**ZEAMMB73_Zm00001d036046, Magnesium protoporphyrin IX methyltransferase chloroplastic, Zea mays**

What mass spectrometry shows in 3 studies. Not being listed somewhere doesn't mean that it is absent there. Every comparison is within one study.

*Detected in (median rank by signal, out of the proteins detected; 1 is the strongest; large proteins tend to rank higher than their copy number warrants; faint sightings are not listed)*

  leaf  #680 of 1400 (2 studies, 540 to 810)

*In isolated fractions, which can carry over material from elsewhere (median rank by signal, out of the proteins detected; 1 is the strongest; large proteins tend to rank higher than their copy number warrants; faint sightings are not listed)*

  leaf, depleted of abundant proteins  #400 of 2100 (1 study)

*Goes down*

  PEG osmotic stress vs control in tolerant line, in leaves of popcorn maize seedlings of the osmotic-tolerant inbred line 1824-2: 10x (n=3)